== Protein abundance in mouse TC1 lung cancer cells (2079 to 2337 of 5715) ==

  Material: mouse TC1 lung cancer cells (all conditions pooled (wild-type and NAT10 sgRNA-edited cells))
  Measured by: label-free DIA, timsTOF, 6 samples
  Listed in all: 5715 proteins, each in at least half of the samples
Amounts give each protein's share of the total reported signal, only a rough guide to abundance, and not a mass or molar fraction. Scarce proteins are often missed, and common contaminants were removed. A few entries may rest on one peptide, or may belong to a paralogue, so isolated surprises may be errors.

  Pcnp PEST proteolytic signal-containing nuclear protein: 74 ppm
  Preb Guanine nucleotide-exchange factor SEC12: 74 ppm
  Ada Adenosine deaminase: 74 ppm
  Carm1 Histone-arginine methyltransferase CARM1: 74 ppm
  Arhgef1 Rho guanine nucleotide exchange factor 1: 74 ppm
  Celf2 CUGBP Elav-like family member 2: 74 ppm
  Nt5c3a Cytosolic 5'-nucleotidase 3A: 74 ppm
  Golga5 Golgin subfamily A member 5: 74 ppm
  Ndufa8 NADH dehydrogenase [ubiquinone] 1 alpha subcomplex subunit 8: 74 ppm
  Chst14 Carbohydrate sulfotransferase 14: 74 ppm
  Cast Calpastatin: 74 ppm
  Rida 2-iminobutanoate/2-iminopropanoate deaminase: 74 ppm
  Afg3l2 Mitochondrial inner membrane m-AAA protease component AFG3L2: 74 ppm
  Dhps Deoxyhypusine synthase: 74 ppm
  Rbm12 RNA-binding protein 12: 74 ppm
  Rab32 Ras-related protein Rab-32: 73 ppm
  Prrc2c Protein PRRC2C: 73 ppm
  Supt4h1a/Supt4h1b Transcription elongation factor SPT4-A: 73 ppm
  Slc7a1 High affinity cationic amino acid transporter 1: 73 ppm
  Tmem109 Voltage-gated monoatomic cation channel TMEM109: 73 ppm
  Wdr18 WD repeat-containing protein 18: 73 ppm
  Gna11 Guanine nucleotide-binding protein subunit alpha-11: 73 ppm
  Ankrd28 Serine/threonine-protein phosphatase 6 regulatory ankyrin repeat subunit A: 73 ppm
  Atp6v1b2 V-type proton ATPase subunit B, brain isoform: 73 ppm
  Ppp6r3 Serine/threonine-protein phosphatase 6 regulatory subunit 3: 73 ppm
  Plcb3 1-phosphatidylinositol 4,5-bisphosphate phosphodiesterase beta-3: 73 ppm
  Capn1 Calpain-1 catalytic subunit: 73 ppm
  Slc39a14 Metal cation symporter ZIP14: 73 ppm
  Pak1ip1 p21-activated protein kinase-interacting protein 1: 73 ppm
  Emc7 Endoplasmic reticulum membrane protein complex subunit 7: 73 ppm
  Hells Lymphocyte-specific helicase: 73 ppm
  Exosc6 Exosome complex component MTR3: 73 ppm
  Ranbp10 Ran-binding protein 10: 73 ppm
  Gsdme Gasdermin-E: 72 ppm
  Cmas N-acylneuraminate cytidylyltransferase: 72 ppm
  Atp2b1 Plasma membrane calcium-transporting ATPase 1: 72 ppm
  Nr3c1 Glucocorticoid receptor: 72 ppm
  Cmss1 Protein CMSS1: 72 ppm
  Sh3pxd2b SH3 and PX domain-containing protein 2B: 72 ppm
  Mtor Serine/threonine-protein kinase mTOR: 72 ppm
  Slfn9 Schlafen family member 9: 72 ppm
  Tial1 Nucleolysin TIAR: 72 ppm
  Rad51 DNA repair protein RAD51 homolog 1: 72 ppm
  Mre11 Double-strand break repair protein MRE11: 72 ppm
  Uhrf2 E3 ubiquitin-protein ligase UHRF2: 72 ppm
  Gaa Lysosomal alpha-glucosidase: 72 ppm
  Trappc11 Trafficking protein particle complex subunit 11: 72 ppm
  Tpp1 Tripeptidyl-peptidase 1: 72 ppm
  Sumo3 Small ubiquitin-related modifier 3: 72 ppm
  Praf2 PRA1 family protein 2: 72 ppm
  Chchd1 Small ribosomal subunit protein mS37: 72 ppm
  Pop4 Ribonuclease P protein subunit p29: 72 ppm
  Tiprl TIP41-like protein: 72 ppm
  Cdc42bpa Serine/threonine-protein kinase MRCK alpha: 72 ppm, found in 5 of 6
  Qtrt2 Queuine tRNA-ribosyltransferase accessory subunit 2: 72 ppm
  Ppp4r2 Serine/threonine-protein phosphatase 4 regulatory subunit 2: 71 ppm
  Gtf2f1 General transcription factor IIF subunit 1: 71 ppm
  Pum2 Pumilio RNA-binding family member 2: 71 ppm
  Nxf1 Nuclear RNA export factor 1: 71 ppm
  Skic3 Superkiller complex protein 3: 71 ppm
  Tmsb10 Thymosin beta-10: 71 ppm
  Lipa Lysosomal acid lipase/cholesteryl ester hydrolase: 71 ppm
  Snx4 Sorting nexin-4: 71 ppm
  Thbs1 Thrombospondin 1: 71 ppm
  Tm9sf4 Transmembrane 9 superfamily member 4: 71 ppm
  Nup214 Nuclear pore complex protein Nup214: 71 ppm
  Gstm5 Glutathione S-transferase Mu 5: 71 ppm
  Hmox2 Heme oxygenase 2: 71 ppm
  Mrpl4 Large ribosomal subunit protein uL4m: 71 ppm
  Trmt2a tRNA (uracil-5-)-methyltransferase homolog A: 71 ppm
  Tgm2 Protein-glutamine gamma-glutamyltransferase 2: 71 ppm
  Znf593 Zinc finger protein 593: 71 ppm
  Afg3l1 Mitochondrial inner membrane m-AAA protease component AFG3L1: 71 ppm
  Cdk2 Cyclin-dependent kinase 2: 71 ppm
  Naa20 N-alpha-acetyltransferase 20: 71 ppm
  Ppfia1 Ppfia1 protein: 71 ppm
  Scrib Protein scribble homolog: 71 ppm
  Lipt1 Lipoyl amidotransferase LIPT1, mitochondrial: 71 ppm
  Lima1 LIM domain and actin-binding protein 1: 71 ppm
  Enah Protein enabled homolog: 71 ppm
  Ranbp9 Ran-binding protein 9: 70 ppm
  Emc1 ER membrane protein complex subunit 1: 70 ppm
  Ubxn7 UBX domain-containing protein 7: 70 ppm
  Maged2 MAGE family member D2: 70 ppm
  Tceanc2 Transcription elongation factor A N-terminal and central domain-containing protein 2: 70 ppm, found in 5 of 6
  Pofut1 GDP-fucose protein O-fucosyltransferase 1: 70 ppm
  Xab2 Pre-mRNA-splicing factor SYF1: 70 ppm
  Gk Glycerol kinase: 70 ppm
  Calu Calumenin: 70 ppm
  Ndufv1 NADH dehydrogenase [ubiquinone] flavoprotein 1, mitochondrial: 70 ppm
  Rsl24d1 Probable ribosome biogenesis protein RLP24: 70 ppm
  Ctsz Cathepsin Z: 70 ppm, found in 4 of 6
  Gtf2e2 General transcription factor IIE subunit 2: 70 ppm
  Scyl2 SCY1-like protein 2: 70 ppm
  Cndp2 Cytosolic non-specific dipeptidase: 70 ppm
  Rbm19 Probable RNA-binding protein 19: 70 ppm
  Gss Glutathione synthetase: 70 ppm
  Emd Emerin: 70 ppm
  Ndufc2 NADH dehydrogenase [ubiquinone] 1 subunit C2: 70 ppm
  Pcolce Procollagen C-endopeptidase enhancer 1: 70 ppm
  Pc Pyruvate carboxylase, mitochondrial: 70 ppm
  Psmd10 26S proteasome non-ATPase regulatory subunit 10: 70 ppm
  Riok1 Serine/threonine-protein kinase RIO1: 70 ppm
  Xdh Xanthine dehydrogenase/oxidase: 70 ppm
  Fkbp8 Peptidyl-prolyl cis-trans isomerase FKBP8: 70 ppm
  Yipf5 Protein YIPF5: 70 ppm
  Rab3gap2 Rab3 GTPase-activating protein non-catalytic subunit: 69 ppm
  Ppp3ca Protein phosphatase 3 catalytic subunit alpha: 69 ppm
  Ikbkg NF-kappa-B essential modulator: 69 ppm
  Mrpl38 Large ribosomal subunit protein mL38: 69 ppm
  Mettl1 tRNA (guanine-N(7)-)-methyltransferase: 69 ppm
  Myo1e Unconventional myosin-Ie: 69 ppm
  Nup88 Nuclear pore complex protein Nup88: 69 ppm
  Purb Transcriptional regulator protein Pur-beta: 69 ppm
  Csnk1d Casein kinase I isoform delta: 69 ppm
  Hpcal1 Hippocalcin-like protein 1: 69 ppm
  Ube2o (E3-independent) E2 ubiquitin-conjugating enzyme UBE2O: 69 ppm
  Rin1 Ras and Rab interactor 1: 69 ppm
  Cyrib CYFIP-related Rac1 interactor B: 69 ppm
  Stk3 Serine/threonine-protein kinase 3: 69 ppm
  Ttc1 Tetratricopeptide repeat protein 1: 69 ppm
  Grb2 Growth factor receptor-bound protein 2: 69 ppm
  Plk1 Serine/threonine-protein kinase PLK1: 69 ppm
  Slc39a7 Zinc transporter SLC39A7: 69 ppm
  Mrpl47 Large ribosomal subunit protein uL29m: 69 ppm
  Abcd3 ATP-binding cassette sub-family D member 3: 69 ppm
  Ythdc1 YTH domain-containing protein 1: 69 ppm
  Adissp Adipose-secreted signaling protein: 69 ppm
  Mcm3ap Germinal-center associated nuclear protein: 69 ppm
  Crk Adapter molecule crk: 69 ppm
  Nup35 Nucleoporin NUP35: 69 ppm
  Birc6 Dual E2 ubiquitin-conjugating enzyme/E3 ubiquitin-protein ligase BIRC6: 69 ppm
  Nol10 Nucleolar protein 10: 68 ppm
  Mrpl24 Large ribosomal subunit protein uL24m: 68 ppm
  Tbrg4 FAST kinase domain-containing protein 4: 68 ppm
  Kdm4a Lysine-specific demethylase 4A: 68 ppm
  Ttc27 Tetratricopeptide repeat protein 27: 68 ppm
  Slc38a2 Sodium-coupled neutral amino acid symporter 2: 68 ppm
  Tjp1 Tight junction protein 1: 68 ppm
  Fam114a2 Protein FAM114A2: 68 ppm
  Strn4 Striatin-4: 68 ppm
  Dnah7b Dynein, axonemal, heavy chain 7B: 68 ppm
  Ykt6 Synaptobrevin homolog YKT6: 68 ppm
  Clint1 Clathrin interactor 1: 68 ppm
  Cdc23 Cell division cycle protein 23 homolog: 68 ppm
  Anln Anillin: 68 ppm
  Dhx30 ATP-dependent RNA helicase DHX30: 68 ppm
  Pnpla8 Calcium-independent phospholipase A2-gamma: 68 ppm, found in 3 of 6
  Ubl4a Ubiquitin-like protein 4A: 68 ppm
  Usp15 Ubiquitin carboxyl-terminal hydrolase 15: 68 ppm
  H2ac21 Histone H2A type 2-B: 68 ppm
  Ago2 Protein argonaute-2: 68 ppm
  Uhrf1 E3 ubiquitin-protein ligase UHRF1: 68 ppm
  Trip10 Cdc42-interacting protein 4: 68 ppm
  Hmgcs1 Hydroxymethylglutaryl-CoA synthase, cytoplasmic: 68 ppm
  Snupn Snurportin-1: 68 ppm, found in 5 of 6
  Dctn4 Dynactin subunit 4: 68 ppm
  Poglut1 Protein O-glucosyltransferase 1: 68 ppm
  Dnajb1 DnaJ homolog subfamily B member 1: 68 ppm
  Mrps15 Small ribosomal subunit protein uS15m: 68 ppm
  Pmf1 Polyamine-modulated factor 1: 68 ppm
  Ftsj3 pre-rRNA 2'-O-ribose RNA methyltransferase FTSJ3: 68 ppm
  Jmjd6 Bifunctional arginine demethylase and lysyl-hydroxylase JMJD6: 68 ppm
  Myo3b Myosin-IIIb: 68 ppm
  Pdhx Pyruvate dehydrogenase protein X component, mitochondrial: 68 ppm
  Gnpda1 Glucosamine-6-phosphate deaminase 1: 68 ppm
  Slc25a33 Solute carrier family 25 member 33: 68 ppm
  Eral1 GTPase Era, mitochondrial: 67 ppm
  Mrpl28 Large ribosomal subunit protein bL28m: 67 ppm
  Rhog Rho-related GTP-binding protein RhoG: 67 ppm
  Hnrnpul1 Heterogeneous nuclear ribonucleoprotein U-like protein 1: 67 ppm
  Rnpep Aminopeptidase B: 67 ppm
  Gmfb Glia maturation factor beta: 67 ppm
  Plpbp Pyridoxal phosphate homeostasis protein: 67 ppm
  Rrm2 Ribonucleoside-diphosphate reductase subunit M2: 67 ppm
  Cryab Alpha-crystallin B chain: 67 ppm, found in 4 of 6
  Zw10 Centromere/kinetochore protein zw10 homolog: 67 ppm
  Mtch1 Mitochondrial carrier homolog 1: 67 ppm
  Mrps23 Small ribosomal subunit protein mS23: 67 ppm
  Mmut Methylmalonyl-CoA mutase, mitochondrial: 67 ppm
  Apool MICOS complex subunit Mic27: 67 ppm
  Chtf18 Chromosome transmission fidelity protein 18 homolog: 67 ppm
  Ndufs7 NADH dehydrogenase [ubiquinone] iron-sulfur protein 7, mitochondrial: 67 ppm
  Pank4 4'-phosphopantetheine phosphatase: 67 ppm
  Mast4 Microtubule-associated serine/threonine-protein kinase 4: 67 ppm
  Tbca Tubulin-specific chaperone A: 66 ppm
  Ndufb10 NADH dehydrogenase [ubiquinone] 1 beta subcomplex subunit 10: 66 ppm
  Ptk2 Focal adhesion kinase 1: 66 ppm
  Urb1 Nucleolar pre-ribosomal-associated protein 1: 66 ppm
  Srpra Signal recognition particle receptor subunit alpha: 66 ppm
  Mlst8 Target of rapamycin complex subunit LST8: 66 ppm
  Pdlim7 PDZ and LIM domain protein 7: 66 ppm
  Nudt16l1 Tudor-interacting repair regulator protein: 66 ppm
  Ngef Ephexin-1: 66 ppm
  Sdhc Succinate dehydrogenase cytochrome b560 subunit, mitochondrial: 66 ppm
  Spats2 Spermatogenesis-associated serine-rich protein 2: 66 ppm
  Dhodh Dihydroorotate dehydrogenase (quinone), mitochondrial: 66 ppm
  Mrpl43 Large ribosomal subunit protein mL43: 66 ppm
  Parl Presenilin-associated rhomboid-like protein, mitochondrial: 66 ppm
  Magt1 Dolichyl-diphosphooligosaccharide--protein glycosyltransferase subunit MAGT1: 66 ppm
  Timm9 Mitochondrial import inner membrane translocase subunit Tim9: 66 ppm
  Tut4 Terminal uridylyltransferase 4: 66 ppm
  Bpgm Bisphosphoglycerate mutase: 66 ppm, found in 4 of 6
  Ufc1 Ubiquitin-fold modifier-conjugating enzyme 1: 66 ppm
  Polr2g DNA-directed RNA polymerase II subunit RPB7: 66 ppm
  Lsm3 U6 snRNA-associated Sm-like protein LSm3: 66 ppm
  Asap1 Arf-GAP with SH3 domain, ANK repeat and PH domain-containing protein 1: 65 ppm, found in 4 of 6
  H2ac20/Hist2h2aa1 Histone H2A type 2-C: 65 ppm
  Nt5c3b 7-methylguanosine phosphate-specific 5'-nucleotidase: 65 ppm
  Gnb2 Guanine nucleotide-binding protein G(I)/G(S)/G(T) subunit beta-2: 65 ppm
  Tamm41 Phosphatidate cytidylyltransferase, mitochondrial: 65 ppm
  Rab11fip5 Rab11 family-interacting protein 5: 65 ppm, found in 4 of 6
  Pdcd2 Programmed cell death protein 2: 65 ppm
  Spag5 Sperm-associated antigen 5: 65 ppm
  Ddx52 Probable ATP-dependent RNA helicase DDX52: 65 ppm
  Prkab1 5'-AMP-activated protein kinase subunit beta-1: 65 ppm
  Srrm2 Serine/arginine repetitive matrix protein 2: 65 ppm
  Tbc1d1 TBC1 domain family member 1: 65 ppm
  Psme2 Proteasome activator complex subunit 2: 65 ppm
  Pard3 Partitioning defective 3 homolog: 65 ppm
  Nhlrc2 NHL repeat-containing protein 2: 65 ppm
  Tonsl Tonsoku-like protein: 65 ppm, found in 5 of 6
  Ppp5c Serine/threonine-protein phosphatase 5: 65 ppm
  Hspbp1 Hsp70-binding protein 1: 65 ppm
  Dpm1 Dolichol-phosphate mannosyltransferase subunit 1: 65 ppm
  Gcat 2-amino-3-ketobutyrate coenzyme A ligase, mitochondrial: 65 ppm
  Smap1 Stromal membrane-associated protein 1: 65 ppm
  Copz1 Coatomer subunit zeta-1: 65 ppm
  Hs2st1 Heparan sulfate 2-O-sulfotransferase 1: 64 ppm
  Clpb Mitochondrial disaggregase: 64 ppm
  Xpo4 Exportin-4: 64 ppm
  Chmp1b1 Charged multivesicular body protein 1B1: 64 ppm, found in 5 of 6
  Cryz Quinone oxidoreductase: 64 ppm
  Ftl1 Ferritin: 64 ppm
  Snx27 Sorting nexin-27: 64 ppm
  Vwa5a von Willebrand factor A domain-containing protein 5A: 64 ppm
  Mcrip1 Mapk-regulated corepressor-interacting protein 1: 64 ppm
  Ufl1 E3 UFM1-protein ligase 1: 64 ppm
  Slc7a6 Y+L amino acid transporter 2: 64 ppm
  Acad8 Isobutyryl-CoA dehydrogenase, mitochondrial: 64 ppm
  Trim27 Zinc finger protein RFP: 64 ppm
  Tp53bp1 TP53-binding protein 1: 64 ppm
  Mcmbp Mini-chromosome maintenance complex-binding protein: 64 ppm
  Wbp2 WW domain-binding protein 2: 64 ppm
  Aamp Angio-associated migratory protein: 64 ppm
  Stat6 Signal transducer and transcription activator 6: 64 ppm
  Med1 Mediator of RNA polymerase II transcription subunit 1: 64 ppm
  Riok2 Serine/threonine-protein kinase RIO2: 64 ppm
  Axl Tyrosine-protein kinase receptor UFO: 64 ppm
  Glmn Glomulin: 64 ppm
  Hccs Holocytochrome c-type synthase: 64 ppm
  Inf2 Inverted formin, FH2 and WH2 domain containing: 64 ppm
  Impdh1 Inosine-5'-monophosphate dehydrogenase 1: 63 ppm
  Pigs GPI-anchor transamidase component PIGS: 63 ppm
  Rfx3 Transcription factor RFX3: 63 ppm, found in 3 of 6
  Dctn1 Dynactin subunit 1: 63 ppm
  Lss Lanosterol synthase: 63 ppm
  Bgn Biglycan: 63 ppm, found in 4 of 6
  Fcf1 rRNA-processing protein FCF1 homolog: 63 ppm